Title: dinG (3'-5' exonuclease DinG) in Staphylococcus aureus [Q2FYH5]

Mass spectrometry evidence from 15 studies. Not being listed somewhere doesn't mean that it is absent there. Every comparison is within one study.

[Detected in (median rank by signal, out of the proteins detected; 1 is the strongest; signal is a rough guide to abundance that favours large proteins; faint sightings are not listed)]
- cultured cells: #790 of 1500 (10 studies, middle half 590 to 860)

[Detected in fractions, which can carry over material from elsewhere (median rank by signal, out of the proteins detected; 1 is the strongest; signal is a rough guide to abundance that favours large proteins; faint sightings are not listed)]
- cultured cells, insoluble fraction: #160 of 600 (1 study)

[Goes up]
- Staphylococcus aureus strain BPH2760 cultured cells; pooled human serum (2 h) vs RPMI 1640 medium (2 h): 7.8-fold (n=6)
- S. aureus Newman cultured in TSB; crizotinib (0.5x MIC, 1 h) vs untreated: 1.7-fold (n=3)
- Staphylococcus aureus JE2 (MRSA) cultures grown on agar; growth on bovine serum vs growth on BHI: 2.6-fold (n=5)
- Staphylococcus aureus JE2 (MRSA) cultures grown on agar; growth in milk vs growth on BHI: 1.9-fold (n=5)

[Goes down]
- Staphylococcus aureus USA300 JE2 strains grown in Mueller-Hinton broth; monensin-resistant mutant 2 vs susceptible parent strain: 2-fold (n=2)